# kelch-like protein 40 (XP_013836978.2) in Sus scrofa

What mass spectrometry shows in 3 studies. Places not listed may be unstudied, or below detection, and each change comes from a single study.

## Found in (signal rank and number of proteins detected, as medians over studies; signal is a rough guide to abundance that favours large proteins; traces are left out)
* skeletal muscle (thigh); #340 of 1700 (1 study)
* skeletal muscle (upper arm); #330 of 1600 (1 study)
* biceps femoris muscle; #260 of 910 (1 study)
* triceps brachii muscle; #260 of 950 (1 study)
* skeletal muscle; #380 of 1800 (2 studies, 270 to 480)

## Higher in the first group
* satellite cells isolated from skeletal muscle of 3-day-old pigs and expanded in culture | differentiated vs proliferating, DMD | quantified only in DMD differentiated (n=4)
* skeletal muscle of domestic pigs | DMD exon 52 deletion vs wild type, 4 months old | 2.5-fold (n=4)